**DG 20:4_22:6**

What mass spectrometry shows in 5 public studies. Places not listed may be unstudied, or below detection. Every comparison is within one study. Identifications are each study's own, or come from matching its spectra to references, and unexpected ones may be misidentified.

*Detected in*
- liver (Mus musculus)	4 studies
- liver tumor (Mus musculus)	2 studies
- blood plasma (Mus musculus)	1 study
- brain (Mus musculus)	1 study

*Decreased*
- hepatocyte-specific Fitm2 knockout vs floxed control — liver of chow-fed mice — 3.2-fold (n=5)